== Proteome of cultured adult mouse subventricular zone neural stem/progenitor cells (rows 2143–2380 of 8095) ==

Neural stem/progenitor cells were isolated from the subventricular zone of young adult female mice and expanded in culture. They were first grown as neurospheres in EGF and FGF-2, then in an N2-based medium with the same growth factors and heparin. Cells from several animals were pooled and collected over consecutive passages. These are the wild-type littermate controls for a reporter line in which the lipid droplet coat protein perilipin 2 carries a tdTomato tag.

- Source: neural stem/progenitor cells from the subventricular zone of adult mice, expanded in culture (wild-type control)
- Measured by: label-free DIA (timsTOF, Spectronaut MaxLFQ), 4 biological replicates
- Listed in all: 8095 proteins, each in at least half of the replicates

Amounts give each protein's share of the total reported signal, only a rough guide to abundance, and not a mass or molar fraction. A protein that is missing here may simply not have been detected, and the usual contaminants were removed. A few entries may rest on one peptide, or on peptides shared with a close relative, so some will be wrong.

Mrps31: 72 ppm; Cd2bp2: 72 ppm; Polr1c: 72 ppm; Peg10: 72 ppm; Cnpy4: 72 ppm; Cggbp1: 72 ppm; Sf3b4: 72 ppm; Ptbp3: 72 ppm; Cit: 72 ppm; Cbfb: 72 ppm; Twf2: 72 ppm; Sumo1: 72 ppm; Zeb1: 72 ppm; Abat: 72 ppm; Farp1: 72 ppm; Wdr70: 72 ppm; Fnta: 72 ppm; Hdhd5: 72 ppm; Smarcd3: 72 ppm; Coasy: 71 ppm; Med1: 71 ppm; Ufm1: 71 ppm; Smpdl3b: 71 ppm; Ebna1bp2: 71 ppm; Ube2e2: 71 ppm; Arhgap5: 71 ppm; Pola2: 71 ppm; Srprb: 71 ppm.
Cisd2: 71 ppm; Tbl1x: 71 ppm; Stat1: 71 ppm; Edem3: 71 ppm; Pdcd4: 71 ppm; Hepacam: 71 ppm; Abcf3: 71 ppm; Grcc10: 71 ppm; Ybx3: 71 ppm; Anapc7: 71 ppm; Slc6a11: 71 ppm; Ubap2: 71 ppm; Wdr18: 70 ppm; Pofut1: 70 ppm; Tmco1: 70 ppm; Psme4: 70 ppm; Ttyh3: 70 ppm; Exoc7: 70 ppm; Phkb: 70 ppm; Stxbp1: 70 ppm; Ndufa5: 70 ppm; Polr2h: 70 ppm; Pls3: 70 ppm; Taok1: 70 ppm; Larp7: 70 ppm; Rps26: 70 ppm; Metap1: 70 ppm; Cebpz: 70 ppm.
Ythdf3: 70 ppm; Pofut2: 70 ppm; Sltm: 70 ppm; Pus1: 70 ppm; Golm1: 70 ppm; Poldip3: 70 ppm; Pgam5: 70 ppm; Pum2: 70 ppm; Gak: 69 ppm; Nol6: 69 ppm; Arfgef1: 69 ppm; Pon2: 69 ppm; Ints10: 69 ppm; Mapk14: 69 ppm; Lamb2: 69 ppm; Nab2: 69 ppm; Pals1: 69 ppm; Pqbp1: 69 ppm; Ubl7: 69 ppm; Nob1: 69 ppm; Chst7: 69 ppm; Chst2: 69 ppm; Gmppb: 69 ppm; Ppp1r21: 69 ppm; Slk: 69 ppm; Pfkp: 69 ppm; Tprkb: 69 ppm; Trio: 69 ppm.
Cul4a: 69 ppm; Mipep: 69 ppm; Ercc6l: 69 ppm; Mcrip1: 69 ppm; Ncoa5: 69 ppm; Cfap36: 68 ppm; Rbbp9: 68 ppm; Gpd1: 68 ppm; Ctc1: 68 ppm; Coro1b: 68 ppm; Pdxk: 68 ppm; Spg7: 68 ppm; Map2k4: 68 ppm; Ccdc6: 68 ppm; Atp5f1e: 68 ppm; Ppp6r1: 68 ppm; Wdr3: 68 ppm; Trappc3: 68 ppm; Dlg1: 68 ppm; Dhodh: 68 ppm; Thyn1: 68 ppm; Hexa: 68 ppm; Sqstm1: 68 ppm; Plcd4: 68 ppm; Prmt7: 67 ppm; Plod1: 67 ppm; Dpm1: 67 ppm; Ints7: 67 ppm.
Pfdn6: 67 ppm; Morc2a: 67 ppm; Msi1: 67 ppm; Slc7a1: 67 ppm; Fbxo22: 67 ppm; Klhl9: 67 ppm; Mrpl23: 67 ppm; Blvrb: 67 ppm; Tm9sf4: 67 ppm; Exosc7: 67 ppm; Utp18: 67 ppm; Baz1a: 67 ppm; Ddx20: 67 ppm; Gfpt2: 67 ppm; Wasf2: 67 ppm; Nptx1: 67 ppm; Timm29: 67 ppm; Smarce1: 67 ppm; Exosc9: 67 ppm; Ssr3: 67 ppm; Akap13: 66 ppm; Mtch1: 66 ppm; Ago2: 66 ppm; Stk4: 66 ppm; Irf2bp1: 66 ppm; Exosc5: 66 ppm; Emc4: 66 ppm; Npc1: 66 ppm.
Pmm2: 66 ppm; Mrpl28: 66 ppm; Marcksl1: 66 ppm; Gdpd1: 66 ppm; Tomm5: 66 ppm; Thoc5: 66 ppm; Fdxr: 66 ppm; Nelfa: 66 ppm; Ccdc124: 66 ppm; Pex5: 66 ppm; Nudt4: 66 ppm; Eif6: 66 ppm; Wdr75: 66 ppm; Prp4k: 66 ppm; Arf6: 66 ppm; Parva: 66 ppm; Enah: 66 ppm; Nmt2: 65 ppm; Fnbp4: 65 ppm; Itsn1: 65 ppm; Cbs: 65 ppm; Tpx2: 65 ppm; Baiap2: 65 ppm; Cobll1: 65 ppm; Exosc4: 65 ppm; Hbs1l: 65 ppm; Tdrd3: 65 ppm; Cybrd1: 65 ppm.
Ddx41: 65 ppm; Denr: 65 ppm; Cnot3: 65 ppm; Gnl3: 65 ppm; Phip: 65 ppm; Eif2b1: 65 ppm; Spag7: 65 ppm; Iws1: 65 ppm; Mrps9: 65 ppm; Heatr5b: 65 ppm; Ptpn1: 65 ppm; Ctcf: 64 ppm; Kdm4a: 64 ppm; Nfyc: 64 ppm; Nup85: 64 ppm; Parn: 64 ppm; Ndufa2: 64 ppm; Frmd8: 64 ppm; Galnt1: 64 ppm; Dchs1: 64 ppm; Gpm6b: 64 ppm; Ncan: 64 ppm; Igdcc4: 64 ppm; Akr1e2: 64 ppm; Sbno1: 64 ppm; Fech: 64 ppm; Rtn3: 64 ppm; Brd2: 64 ppm.
Mrpl4: 64 ppm; Rab11b: 64 ppm; Olig1: 64 ppm; Lims1: 63 ppm; Abcb7: 63 ppm; Pip4k2b: 63 ppm; Fam91a1: 63 ppm; Ndufb4: 63 ppm; Ddx56: 63 ppm; Wbp11: 63 ppm; Zranb2: 63 ppm; Atp6v1f: 63 ppm; Vps11: 63 ppm; Zhx3: 63 ppm; Dctn3: 63 ppm; Lsm2: 63 ppm; Arpin: 63 ppm; Tcf12: 63 ppm; Prps2: 63 ppm; Armc6: 63 ppm; Larp4b: 62 ppm; Ppp4r3a: 62 ppm; Pals2: 62 ppm; Ehd4: 62 ppm; Aars2: 62 ppm; Ptms: 62 ppm; Limch1: 62 ppm; Mrpl16: 62 ppm.
Tdrd7: 62 ppm; Patz1: 62 ppm; Cenpv: 62 ppm; Luzp1: 62 ppm; Vasp: 62 ppm; Dnajc8: 62 ppm; Prkra: 62 ppm; H3-5/H3-3a: 62 ppm; Scrn1: 62 ppm; Prcp: 62 ppm; Naa10: 62 ppm; Thumpd3: 62 ppm; Sec11a: 62 ppm; Nop14: 62 ppm.